Effect of intermittent time-restricted feeding on heart mitochondria of wild-type mice

Wild-type mice were kept either on intermittent time-restricted feeding, in which food access is limited to part of the day on some days of the week, or on ad libitum feeding. Heart mitochondria were then isolated and their proteins compared.

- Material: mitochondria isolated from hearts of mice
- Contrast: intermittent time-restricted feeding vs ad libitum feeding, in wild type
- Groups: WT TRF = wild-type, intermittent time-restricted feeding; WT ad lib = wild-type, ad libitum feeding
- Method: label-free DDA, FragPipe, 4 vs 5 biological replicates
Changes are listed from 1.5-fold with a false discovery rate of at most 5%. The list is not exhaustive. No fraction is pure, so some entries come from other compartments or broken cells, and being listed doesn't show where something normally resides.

Of 815 proteins tested, 7 were higher and 9 lower in “WT TRF” than in “WT ad lib”.

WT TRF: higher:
- Tefm, Transcription elongation factor, mitochondrial	20x, 4/4 agree
- Gpam, Glycerol-3-phosphate acyltransferase 1, mitochondrial	7.9x, 3/3 agree
- Timm17a, Mitochondrial import inner membrane translocase subunit Tim17-A	2.8x, 4/4 agree
- Mrpl46, Large ribosomal subunit protein mL46	2.6x, 4/4 agree
- Tbrg4, FAST kinase domain-containing protein 4	2.3x, 4/4 agree
- Mrpl39, Large ribosomal subunit protein mL39	2x, 4/4 agree

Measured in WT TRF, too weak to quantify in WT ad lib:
- Triap1, TP53-regulated inhibitor of apoptosis 1	4/4 replicates

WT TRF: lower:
- Tango2, Transport and Golgi organization 2 homolog	9.3x, 2/2 agree
- Uqcc1, Ubiquinol-cytochrome c reductase complex assembly factor 1	2.4x, 4/4 agree
- Bola3, BolA-like protein 3	2.2x, 4/4 agree
- Cyb5r3, NADH-cytochrome b5 reductase 3	2x, 4/4 agree
- Bphl, Serine hydrolase BPHL	1.8x, 4/4 agree
- Mpc1, Mitochondrial pyruvate carrier 1	1.7x, 4/4 agree
- Coq9, Ubiquinone biosynthesis protein COQ9, mitochondrial	1.6x, 4/4 agree
- Chchd3, MICOS complex subunit Mic19	1.6x, 4/4 agree
- Ivd, Isovaleryl-CoA dehydrogenase, mitochondrial	1.5x, 4/4 agree

Proteins of mitochondrial gene expression rise with restricted feeding, including the mitochondrial transcription elongation factor Tefm, FASTKD family protein Tbrg4 and mitoribosome subunits Mrpl46 and Mrpl39. The mitochondrial pyruvate carrier Mpc1 and the leucine-catabolism enzyme Ivd are lower.